## Os01g0918200 (Small ubiquitin-related modifier), Oryza sativa

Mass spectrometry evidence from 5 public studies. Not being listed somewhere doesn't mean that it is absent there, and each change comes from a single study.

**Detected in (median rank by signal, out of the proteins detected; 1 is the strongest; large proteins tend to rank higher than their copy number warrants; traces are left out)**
seedling [#430 of 4200 (1 study)]
seed [#2300 of 6000 (1 study)]
shoot (Oryza sativa with Rhizoctonia solani) [#2400 of 4300 (1 study)]
shoot [#2600 of 4300 (1 study)]
leaf [#4500 of 7500 (3 studies, 2900 to 5000)]

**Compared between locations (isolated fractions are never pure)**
seed vs leaf [Oryza sativa]: 2.8× higher (n=3)